At3g07690 – Glycerol-3-phosphate dehydrogenase [NAD(+)] At3g07690, cytosolic in Arabidopsis thaliana

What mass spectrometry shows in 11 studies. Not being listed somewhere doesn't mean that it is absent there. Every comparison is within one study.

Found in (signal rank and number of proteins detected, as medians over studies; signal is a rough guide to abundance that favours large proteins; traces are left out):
- root	#2800 of 5700 (6 studies, 1700 to 4900)
- seedling	#3200 of 6100 (1 study)
- shoot	#3700 of 6100 (2 studies, 3100 to 4300)
- seed	#4600 of 7800 (1 study)

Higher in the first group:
- pNHP1 line vs wild type — leaves of 28-day-old Arabidopsis thaliana plants — 2.3× (n=3)
- pNHP2 line vs wild type — leaves of 28-day-old Arabidopsis thaliana plants — 2.1× (n=3)
- imbibed (48 h) vs freshly harvested seeds, polysomal fraction — seeds of Arabidopsis thaliana accession Col-0 — 3.4× (n=3)
- imbibed (48 h) vs after-ripened seeds, monosomal fraction — seeds of Arabidopsis thaliana accession Cvi-0 — 4.1× (n=3)
- nitrogen starvation vs control with nitrogen, in atg5 knockout — Arabidopsis thaliana plants — 2× (n=4)
- carbon starvation vs control with carbon, in atg7 knockout — Arabidopsis thaliana plants — 2.1× (n=4)
- nitrogen starvation vs control with nitrogen, in atg8 nine-gene mutant — Arabidopsis thaliana plants — 1.7× (n=4)